== PC 18:0_22:2 ==

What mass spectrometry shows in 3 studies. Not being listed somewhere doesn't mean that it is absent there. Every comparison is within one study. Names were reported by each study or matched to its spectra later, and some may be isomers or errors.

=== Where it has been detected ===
dedifferentiated liposarcoma cells (Homo sapiens); 1 study
MCF-7 cells (Homo sapiens); 1 study
A549 cells (Homo sapiens); 1 study

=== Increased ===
doxycycline vs no doxycycline, full-length NRF2 construct, in human A549 lung cancer cells with doxycycline-inducible NRF2 shRNA and rescue construct: 1.6× (n=4)